DCP2, mRNA-decapping enzyme subunit 2, Arabidopsis thaliana

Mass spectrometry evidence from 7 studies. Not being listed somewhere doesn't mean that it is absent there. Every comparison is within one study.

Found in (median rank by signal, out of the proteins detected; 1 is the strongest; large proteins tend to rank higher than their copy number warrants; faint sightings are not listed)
root [rank 3200 of 6600 (3 studies, 3100 to 3700)]
mature pollen [rank 2600 of 3700 (1 study)]
seedling [rank 4200 of 6100 (1 study)]
seed [rank 5200 of 7800 (1 study)]

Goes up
nitrogen starvation vs control with nitrogen, in atg7 knockout — Arabidopsis thaliana plants — 3.2× (n=4)

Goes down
nitrogen starvation vs control with nitrogen, in atg5 knockout — Arabidopsis thaliana plants — quantified only in atg5 control (n=4)